== tex, Transcriptional accessory protein in Cupriavidus necator [Q0KBQ7] ==

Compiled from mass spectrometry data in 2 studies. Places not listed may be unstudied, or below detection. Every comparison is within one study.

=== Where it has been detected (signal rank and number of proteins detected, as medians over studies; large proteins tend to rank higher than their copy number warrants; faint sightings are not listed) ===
cultured cells [#500 of 3100 (2 studies, 110 to 880)]

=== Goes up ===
Cupriavidus necator H16 cells from substrate-limited chemostats | dilution rate 0.25 per h vs 0.05 per h, both fructose-limited | 2.5-fold (n=4)

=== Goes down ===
Cupriavidus necator H16 strain 2071 autotrophic cultures | 5% CO2 vs 0.05% CO2 | 1.6-fold (n=3)